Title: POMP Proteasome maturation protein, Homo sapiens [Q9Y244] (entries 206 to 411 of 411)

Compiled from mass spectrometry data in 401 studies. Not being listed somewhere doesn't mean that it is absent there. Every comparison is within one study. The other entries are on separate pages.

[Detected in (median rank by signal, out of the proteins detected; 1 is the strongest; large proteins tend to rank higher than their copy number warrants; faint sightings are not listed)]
- lentoid bodies	no. 4700 of 8700 (1 study)
- LP-1 cells	no. 4600 of 8100 (1 study)
- COR-L24 cells	no. 4700 of 8500 (1 study)
- choroid plexus organoids	no. 4100 of 6300 (1 study)
- MEL202 R625G-DEG cells	no. 4600 of 7900 (1 study)
- neural progenitor cells	no. 4500 of 7500 (2 studies, 4400 to 4600)
- MD55A3 cells	no. 4600 of 7700 (1 study)
- HFFF2 cells	no. 4300 of 6700 (1 study)
- HFFF-TERT fibroblasts	no. 4400 of 6900 (2 studies, 3300 to 5400)
- mobilized peripheral blood CD34+ cells	no. 4800 of 8300 (1 study)
- fibroblasts (Homo sapiens with Murine respirovirus)	no. 4500 of 7300 (1 study)
- SKM-1 cells	no. 4100 of 6000 (1 study)
- Huh7 cells	no. 5000 of 9000 (4 studies, 1800 to 6400)
- HFFF-TERT fibroblasts (Homo sapiens with Vaccinia virus)	no. 4500 of 6900 (2 studies, 3700 to 5200)
- cervical squamous cell carcinoma cells	no. 4300 of 6300 (1 study)
- cardiac organoids	no. 4400 of 6600 (1 study)
- Ewing sarcoma cells	no. 4600 of 7300 (1 study)
- VL-17A cells	no. 4200 of 6100 (1 study)
- HepG2 cells	no. 5000 of 8400 (4 studies, 2600 to 5700)
- NCI-H1568 cells	no. 4700 of 7200 (1 study)
- pericytes	no. 4500 of 6500 (1 study)
- SW1990 cells	no. 4600 of 7000 (1 study)
- K029A cells	no. 4500 of 6600 (1 study)
- BT-549 cells	no. 4800 of 7500 (1 study)
- MDA-MB-468 cells	no. 5800 of 11000 (1 study)
- cultured breast cell line	no. 4700 of 6900 (1 study)
- T-REx-293 cells	no. 5300 of 8900 (1 study)
- embryoid bodies	no. 4800 of 7200 (1 study)
- iPSC-derived dopaminergic neurons	no. 5300 of 8800 (1 study)
- U-87 MG cells	no. 4800 of 7400 (1 study)
- Hep3B2.1-7 cells	no. 4600 of 6600 (1 study)
- renal proximal tubular epithelial cells	no. 4900 of 7500 (1 study)
- Calu-3 cells (Homo sapiens with Severe acute respiratory syndrome coronavirus 2)	no. 4900 of 7400 (1 study)
- iPSC-derived midbrain progenitor cells	no. 4600 of 6700 (1 study)
- WM239A cells	no. 4800 of 7200 (1 study)
- melanoma cells	no. 4900 of 7400 (1 study)
- renal proximal tubular epithelial cells (Homo sapiens with BK polyomavirus)	no. 5000 of 7500 (1 study)
- foreskin fibroblasts	no. 4900 of 7200 (1 study)
- Flp-In 293 cells	no. 5100 of 7700 (1 study)
- HEK293 Flp-In cells	no. 5300 of 8400 (1 study)
- SK-MEL-147 cells	no. 5200 of 8000 (1 study)
- NALM-6 cells	no. 5300 of 8100 (1 study)
- breast	no. 5000 of 7300 (1 study)
- SK-MEL-28 cells	no. 6200 of 11000 (1 study)
- colon organoids	no. 5100 of 7500 (1 study)
- MAST109 cells	no. 5600 of 8700 (1 study)
- urothelial cells	no. 5200 of 7500 (1 study)
- SH-SY5Y cells	no. 5700 of 9000 (4 studies, 4900 to 6000)
- urothelial cells (Homo sapiens with BK polyomavirus)	no. 5200 of 7500 (1 study)
- LS180 cells	no. 6400 of 11000 (1 study)
- OPM-2 cells	no. 5600 of 8100 (1 study)
- PSN1 cells	no. 6100 of 8900 (1 study)
- colorectal tumor	no. 6900 of 10000 (1 study)

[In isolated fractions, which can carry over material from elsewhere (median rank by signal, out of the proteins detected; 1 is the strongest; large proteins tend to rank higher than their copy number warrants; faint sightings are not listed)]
- SW480 cells, culture medium	no. 710 of 5100 (1 study)
- Jurkat cells, extracellular vesicles	no. 980 of 4600 (1 study)
- IMR-90 cells, soluble fraction	no. 1600 of 7100 (1 study)
- BLaER1 cells, chromatin	no. 1400 of 4800 (1 study)

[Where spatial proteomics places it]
- cytosol	U2OS cells, NCI-H1975 cells, Flp-In 293 cells, A549 cells
- cytosol, including cytoskeleton	HCC827 cells, NCI-H322 cells

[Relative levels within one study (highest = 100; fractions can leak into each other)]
- autonomic ganglia cancer cell lines 100, haematopoietic and lymphoid cancer cell lines 78, urinary tract cancer cells 63, prostate cancer cell lines 63, down to biliary tract cancer cell lines 23
- T47D cells 100, HCC38 cells 54, CAL-51 cells 42, BT-20 cells 37, down to HCC1419 cells 24
- HCC1599 cells 100, HCC1937 cells 97, MDA-MB-468 cells 51, MDA-MB-453 cells 50, down to HCC2157 cells 40
- HT-29 cells 100, induced pluripotent stem cells 32, RKO cells 26
- embryonic stem cells 100, embryoid bodies 45, foreskin fibroblasts 45
- embryonic stem cells 100, embryoid bodies 70, foreskin fibroblasts 54
- Mono-Mac-6 cells 100, HL-60 cells 79, MM6 cells 79, NB4 cells 66, down to SET-2 cells 7
- SK-MEL-1 cells 100, SH-4 cells 99, G-361 cells 82, RPMI-7951 cells 57, down to SK-MEL-3 cells 42
- PF-382 cells 100, DND-41 cells 85, COG-LL-332h cells 85, KARPAS-45 cells 75, down to 380 cells 27
- Jurkat cells 100, SK-N-AS cells 66, CAL-33 cells 20, HEK293T cells 18
- SNU-387 cells 100, SNU-182 cells 97, HLE cells 72, PH5CH hepatocytes 56, down to HepG2 cells 5
- HPAC cells 100, AsPC-1 cells 70, MIA PaCa-2 cells 57, PANC-1 cells 54, down to SW1990 cells 43
- Jurkat cells 100, K562 cells 72, U2OS cells 54, MCF7 cells 36, down to HepG2 cells 3
- SNU-387 cells 100, SNU-182 cells 96, PH5CH-LTm cells 80, PH5CM-LTb1 cells 76, down to HepG2 cells 5
- A2780 cells 100, NIH:OVCAR-3 cells 95, SK-OV-3 cells 73, JHOC-5 cells 60, down to CaOV3 cells 16
- fractions of neural stem cells: cytosol 100, whole 80, nucleus 31

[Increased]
- human A1847 ovarian cancer cells | dBET6-resistant vs parental | 3.1x (n=4)
- human A1847 ovarian cancer cells | thalidomide-degrader-resistant vs parental | 3.2x (n=4)
- human A375 melanoma cells | A922500 (DGAT1 inhibitor, 72 h) vs untreated | 1.6x (n=3)
- BRAF-inhibitor-resistant human A375R melanoma cells selected with PLX4032 vs human A375 melanoma cells | BRAF-inhibitor-resistant A375R vs parental A375, both DMSO-treated | 1.5x (n=4)
- primary B cells isolated from human peripheral blood and cultured | EBV infection (2 days) vs uninfected | 5x (n=3)
- primary B cells isolated from human peripheral blood and cultured | EBV infection (4 days) vs uninfected | 5.6x (n=3)
- primary B cells isolated from human peripheral blood and cultured | EBV infection (7 days) vs uninfected | 6.4x (n=3)
- primary B cells isolated from human peripheral blood and cultured | EBV infection (14 days) vs uninfected | 6.5x (n=3)
- primary B cells isolated from human peripheral blood and cultured | EBV infection (28 days) vs uninfected | 5.7x (n=3)
- patient-derived GNS166 glioma stem cells cultured as adherent neural stem cell cultures | 5 µM FRB44 vs untreated | 2.5x (n=4)
- patient-derived GNS166 glioma stem cells cultured as adherent neural stem cell cultures | 5 µM FRB56 vs untreated | 2.2x (n=4)
- human HAP1 cells | USP18 knockout vs wild type, both treated with IFN | 4.2x (n=3)
- human HAP1 cells | IFNα2a vs untreated, in USP18 knockout | 5.9x (n=3)
- human HAP1 wild-type cells | IFNγ vs untreated | 1.6x (n=3)
- human HAP1 TAP2 knockout cells | IFNγ vs untreated, in TAP2 knockout cells | 1.8x (n=3)
- crude chromatin fraction of human HEK293 cells | heat shock vs control | 4.5x (n=3)
- crude chromatin fraction of human HEK293 cells | heat shock followed by recovery vs control | 4.5x (n=3)
- human HEK293T cells | MG132 vs DMSO in complete medium | 2.7x (n=4)
- human HEK293T cells | MG132 vs DMSO in cysteine-free medium | 5.2x (n=4)
- human HFF-1 foreskin fibroblasts | HCMV infection (72 h) vs mock, in wild-type cells | 1.6x (n=4)
- human HFFF-TERT fibroblasts | MG132 (from 2 h after infection) vs no MG132, in vaccinia virus infection at 12 h | 4.5x (n=3)
- human HT-1080 fibrosarcoma cells | elesclomol with CuCl2 vs vehicle (DMSO) | 1.3x (n=3)
- human HT-1080 cells | NCGC-6782 (1 µM, 24 h) vs DMSO | 1.9x (n=4)
- human HT-1080 cells | PSTK knockout vs wild type, both treated with BSO | 4x (n=5)
- human IMR90 lung fibroblasts | 8 uM Bortezomib (4 h) vs untreated, proliferative cells | 2.9x (n=4)
- human IMR90 lung fibroblasts | 8 uM Bortezomib (4 h) vs untreated, senescent cells | 2.9x (n=4)
- human induced pluripotent stem cells 201B7 vs human dermal fibroblasts HDF1388 in culture | iPSC 201B7 vs parental dermal fibroblasts | 3.6x (n=3)
- human JMSU1 bladder cancer cells | erdafitinib-resistant vs parental | 1.8x (n=3)
- immortalized human KM155C25 skeletal muscle satellite cells | differentiation day 3 (72 h) vs proliferating myoblasts (day -1) | 1.5x (n=3)
- immortalized human KM155C25 skeletal muscle satellite cells | differentiation day 4 (96 h) vs proliferating myoblasts (day -1) | 1.7x (n=3)
- human MCF-7 breast cancer cells | FGF2 (24 h) vs control | 2x (n=3)
- human MCF-7 breast cancer cells | FGF4 (24 h) vs control | 1.8x (n=3)
- human MCF7 breast cancer cells | long-term estrogen-deprived (LTED) vs parental, both serum-starved and unstimulated | 2.8x (n=3)
- human MCF7 breast cancer cells | long-term estrogen-deprived (LTED) cells in their own estrogen-free medium vs parental cells in normal medium | 2.2x (n=3)
- human N/TERT keratinocytes grown on fibronectin-coated dishes for 96 h | HPV8 E7 expression vs empty vector | 3.6x (n=6)
- human OPM2 multiple myeloma cells | 3 nM carfilzomib (16 h) vs DMSO | 2.4x (n=3)
- laser-microdissected cells from formalin-fixed prostate tissue of a patient with signet ring cell carcinoma | signet ring carcinoma cells vs non-cancerous epithelial cells | 3.4x (n=3)
- human SH-SY5Y neuroblastoma cells | differentiated vs undifferentiated, wild type | 2.6x (n=3)
- human SK-MEL-2 melanoma cells | CDS2 knockout vs control sgRNA | 2.1x (n=4)
- human TOV-112D ovarian cancer cells treated with transfection reagent | tRNALeu(TAA) transfection vs no tRNA, both with 100 nM camptothecin | 3.7x (n=3)
- human U1 promonocytic cells latently infected with HIV-1 | prostratin vs untreated | 1.6x (n=3)
- human U-2 OS osteosarcoma cells | CPSF6 knockdown vs non-silencing control, both at 37 °C | 2.1x (n=4)
- human U-2 OS osteosarcoma cells | CPSF6 knockdown vs non-silencing control, both at 32 °C | 2x (n=4)
- human U-2 OS osteosarcoma cells | CPSF6 knockdown vs non-silencing control, both at 39 °C | 1.8x (n=4)
- human U-2 OS osteosarcoma cells | 32 °C vs 37 °C in non-silencing control cells | 1.6x (n=4)
- human U-2 OS osteosarcoma cells | 32 °C vs 37 °C in CPSF6 knockdown cells | 1.5x (n=4)
- human U937 promonocytic cells | prostratin vs untreated | 2.6x (n=3)

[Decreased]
- human 1BR3-hTERT immortalized fibroblasts | 6 Gy irradiation (48 h) vs untreated, in PBRM1 knockout cells | 1.3x (n=2)
- human 22Rv1 prostate cancer cells vs human RWPE-1 benign prostate epithelial cells | 22Rv1 prostate cancer cells vs benign RWPE-1 cells, both in MEM | 2.6x (n=3)
- BRAF-inhibitor-resistant human A375R melanoma cells selected with PLX4032 | CR-1-31-B (10 nM, 36 h) vs DMSO | 1.5x (n=4)
- human A549 lung adenocarcinoma cells pre-treated with interferon alpha | RTCB knockout vs non-targeting control, both pre-treated with interferon alpha | 1.9x (n=4)
- human A549 lung epithelial cells | A. baumannii outer membrane vesicles (100 μg/ml, 3 h) vs PBS | 2.2x (n=5)
- human A549-ACE2 cells | tubercidin vs DMSO, SARS-CoV infected | 2.2x (n=4)
- human A549-ACE2 cells | tubercidin vs DMSO, SARS-CoV-2 infected | 2.2x (n=4)
- embryoid bodies differentiated from human hi12 iPSCs vs human hi12 induced pluripotent stem cells | embryoid bodies vs iPSCs | 1.4x (n=3)
- embryoid bodies differentiated from human H9 embryonic stem cells vs human H9 embryonic stem cells | embryoid body differentiation vs undifferentiated stem cells | 2.2x (n=3)
- embryoid bodies differentiated from human HS980 embryonic stem cells vs human HS980 embryonic stem cells | embryoid body differentiation vs undifferentiated stem cells | 1.4x (n=3)
- human HEK293 cells grown on galactose medium | HA-tagged Orf9b expression vs mock, in TOM70 knockdown cells | quantified only in KD mock (n=4)
- human HEK293T cells | NDUFS2 knockout vs wild type | 1.7x (n=3)
- human HEK293T cells | 10-fold excess cysteine vs complete medium (24 h) | 2.2x (n=4)
- human HFFF-TERT telomerase-immortalised foreskin fibroblasts | MVA infection (4 h) vs mock-infected | 1.4x (n=2)
- human HFFF-TERT telomerase-immortalised foreskin fibroblasts | MVA infection (8 h) vs mock-infected | 1.6x (n=2)
- human HFFF-TERT telomerase-immortalised foreskin fibroblasts | MVA infection (12 h) vs mock-infected | 1.6x (n=2)
- human HFFF-TERT telomerase-immortalised foreskin fibroblasts | MVA infection (18 h) vs mock-infected | 1.5x (n=2)
- human HL-60 acute myeloid leukemia cells | venetoclax-azacitidine resistant subline vs parental | 1.8x (n=4)
- human HT-1080 fibrosarcoma cells | RSL3 vs vehicle (DMSO) | 1.4x (n=3)
- human HT29 colorectal cancer cells | PHD2 and GSTP1 double knockout vs control | 1.6x (n=3)
- proliferative early-passage human IMR90 lung fibroblasts | serum starvation (0.01% FBS, 1 day) vs complete medium | 1.7x (n=3)
- induced hepatocytes differentiated from human iPSCs in culture vs human induced pluripotent stem cells | induced hepatocytes vs iPSCs, both control | quantified only in iPSC control (n=5)
- human hiPSC-derived Ngn2-induced neurons vs human hiPSCs | Ngn2-induced neurons (18 days) vs hiPSCs | 2.3x (n=2)
- human iPSC-derived cells carrying doxycycline-inducible NGN2, cultured feeder-free | day 14 of neuronal induction vs undifferentiated iPSCs | 3.4x (n=3)
- human NGN3-inducible iPSC-derived neurons (NGN3m line) differentiated in culture | day 1 vs day 0 of doxycycline-induced NGN3 differentiation | 1.6x (n=3)
- human NGN3-inducible iPSC-derived neurons (NGN3m line) differentiated in culture | day 3 vs day 0 of doxycycline-induced NGN3 differentiation | 2.4x (n=3)
- human NGN3-inducible iPSC-derived neurons (NGN3m line) differentiated in culture | day 5 vs day 0 of doxycycline-induced NGN3 differentiation | quantified only in Day 0 (n=3)
- human Ff-I01 iPSCs differentiated into hepatocyte-like cells in 2D culture | day 7 of differentiation vs day 0 iPSCs | 1.7x (n=3)
- human Ff-I01 iPSCs differentiated into hepatocyte-like cells in 2D culture | day 9 of differentiation vs day 0 iPSCs | 1.8x (n=3)
- human Ff-I01 iPSCs differentiated into hepatocyte-like cells in 2D culture | day 11 of differentiation vs day 0 iPSCs | 1.7x (n=3)
- human Ff-I01 iPSCs differentiated into hepatocyte-like cells in 2D culture | day 13 of differentiation vs day 0 iPSCs | 3.2x (n=3); this study has 2 more such comparisons
- human jejunal enteroids derived from adult stem cells | apical-out suspension culture vs Matrigel culture, both in differentiation medium for 6 days | 1.8x (n=4)
- human LM3 hepatocellular carcinoma cells | MALAT1 knockdown vs negative control | 1.9x (n=3)
- human LNCaP cells grown in charcoal-stripped serum medium | 10 nM R1881 vs ethanol vehicle | 1.8x (n=3)
- human LNCaP cells | compound T (48 h) vs DMSO | 7.4x (n=3)
- human LUHMES cells differentiated towards neurons in culture | day 15 of differentiation vs day 0, wild type | 3x (n=3)
- human MCF10A cells | TGF-β1 (10 days) vs untreated | 1.4x (n=2)
- human MCF7 breast cancer cells | STARD7 shRNA knockdown vs control shRNA | 2.1x (n=3)
- human MDA-MB-231 triple-negative breast cancer cells | cisplatin-resistant vs cisplatin-sensitive | 2.7x (n=3)
- human MDA-MB-231 breast cancer cells | palbociclib (7 days) vs DMSO, in serum-containing medium | 1.8x (n=2)
- human MDA-MB-231 breast cancer cells | palbociclib (7 days) vs DMSO, serum-free medium for the last 24 h | 1.7x (n=3)
- human MEG-01 megakaryoblastic cells | wild-type FLI1 overexpression vs empty vector | 1.7x (n=4)
- human NB1 neuroblastoma cells | ALKAL2 (24 h) vs untreated | 1.3x (n=2)
- human NCI-H660 cells | compound T (48 h) vs DMSO | 1.9x (n=3)
- human OE33 oesophageal adenocarcinoma cells | radioresistant OE33R vs parental radiosensitive OE33P | 1.6x (n=4)
- human PaTu-8902 pancreatic cancer cells | 500 nM brequinar (7 days) vs DMSO | 2.2x (n=3)
- human PaTu-8902 pancreatic cancer cells | 5 uM brequinar (7 days) vs DMSO | 2x (n=3)
- human PaTu-8988T pancreatic cancer cells | 5 uM brequinar (24 h) vs DMSO | 1.3x (n=3)
- human PC3 prostate cancer cells vs human RWPE-1 benign prostate epithelial cells | PC3 prostate cancer cells vs benign RWPE-1 cells, both in MEM | 1.5x (n=3)
- human PC3 cells | compound T (48 h) vs DMSO | 3.7x (n=3)
- human ReNcell neural stem cells differentiated into neurons | day 3 vs day 0 of neuronal induction, 2D culture | 2.1x (n=2)
- human ReNcell neural stem cells differentiated into neurons | day 8 vs day 0 of neuronal induction, 2D culture | 1.6x (n=2)
- human SNU-C5 colorectal cancer cells | IFNγ priming vs no priming, both infected with EPEC-0 for 2 h | 1.4x (n=2)
- human SNU-C5 colorectal cancer cells | IFNγ priming vs no priming, both infected with EPEC-1 for 2 h | 1.4x (n=2)
- human pluripotent stem cells differentiating into cerebral organoids | 4 days vs 0 min of differentiation | 1.4x (n=4)
- human SW620 colorectal cancer cells | oxaliplatin vs untreated, both with OGT knockdown | 6x (n=3)
- human SW620 colorectal adenocarcinoma cells vs human SW480 colorectal adenocarcinoma cells | SW620 vs SW480 cells | 1.6x (n=3)
- human SW620 colorectal adenocarcinoma cells | Pladienolide B (1.5 nM, 48 h) vs untreated | 1.5x (n=3)
- human THP-1 cells | DYRK1A inhibitor SM13797 (24 h) vs DMSO | 1.6x (n=3)
- PMA-differentiated human THP-1 macrophages | MVA infection (4 h) vs mock-infected (4 h) | 1.6x (n=2)
- PMA-differentiated human THP-1 macrophages | MVA infection (12 h) vs mock-infected (12 h) | 2.3x (n=2)
- PMA-differentiated human THP-1 macrophages | MVA infection with cytosine arabinoside (12 h) vs mock-infected (12 h) | 2x (n=2)
- human U251 glioblastoma cells under continuous temozolomide treatment | temozolomide for 3 days vs untreated | 2.3x (n=5)
- human U251 glioblastoma cells under continuous temozolomide treatment | temozolomide for 6 days vs untreated | 2.2x (n=5)
- human U251 glioblastoma cells under continuous temozolomide treatment | temozolomide for 10 days vs untreated | 1.9x (n=5)
- human WI-38 fibroblast cells | aging vs control | 1.5x

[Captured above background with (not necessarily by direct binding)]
- streptavidin pull-downs from human HCT116 cells | PSMB4-tagged pull-down vs untagged wild-type control, not crosslinked | quantified only in PSMB4 tag (n=3)
- streptavidin pull-downs from human HCT116 cells | RPN11-biotin pull-down vs untagged wild-type control, not crosslinked | 11x (n=2)
- streptavidin pull-downs from human HCT116 cells | RPN1-biotin pull-down vs untagged wild-type control, not cross-linked | 4.8x (n=2)
- streptavidin pull-downs from in situ SDA-photo-crosslinked human HCT116 cells | biotin-tagged PSMB4 pull-down vs untagged wild-type control, both crosslinked | 7.8x (n=3)
- streptavidin pull-downs of biotinylated proteins from human HEK293 (Flp-In T-REx) cells expressing PSMA4-miniTurbo vs streptavidin pull-downs of biotinylated proteins from human HEK293 (Flp-In T-REx) cells expressing miniTurbo alone | PSMA4-miniTurbo pull-down vs miniTurbo-only control pull-down, both untreated | 8.2x (n=4)
- pull-downs with recombinant K57A-Rlig1 from lysates of human HEK293 Rlig1-knockout cells vs pull-downs with beads alone from lysates of human HEK293 Rlig1-knockout cells | K57A-Rlig1 pull-down vs bead control, menadione-treated cells | quantified only in K57A-Rlig1 (n=3)
- streptavidin pull-downs from human HEK293T (Flp-In T-REx 293) cells with tetracycline-induced expression of the biotin ligase BirA*, grown with biotin | PSMA4-BirA* pull-down vs BirA* alone | 10x (n=4)

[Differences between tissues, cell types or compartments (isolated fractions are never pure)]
- Homo sapiens CD4+ T cells | nucleus vs cytosol, resting cells | 4x lower (n=3)
- Homo sapiens CD4+ T cells | membrane/organelle fraction vs cytosol, resting cells | 2.2x lower (n=3)
- Homo sapiens | foreskin fibroblasts vs H9 embryonic stem cells | 2.2x lower (n=3)
- Homo sapiens | foreskin fibroblasts vs HS980 embryonic stem cells | 1.8x lower (n=3)
- Homo sapiens | immortalized HCMEC/D3 cells vs primary HBMVEC | 1.7x higher (n=3)
- Homo sapiens | HepG2 cells vs PH5CH hepatocytes | 10x lower (n=3)
- Homo sapiens | HT-29 cells vs iPSCs | 3.2x higher (n=3)
- human neural stem cells | nucleus vs whole cell input | 2.2x lower (n=4)
- human neural stem cells | nucleus vs cytosol | 2.9x lower (n=4)

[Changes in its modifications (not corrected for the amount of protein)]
- K53 acetylation (Q9Y244): human HAP1 cells | MS-275 (3 µM, 24 h) vs untreated | 1.4x higher (n=3)
- S96 and/or S97 phosphorylation (Q9Y244): human cardiac myocytes (HCM) in culture | 10% serum (10 min) vs untreated | 1.8x lower (n=4)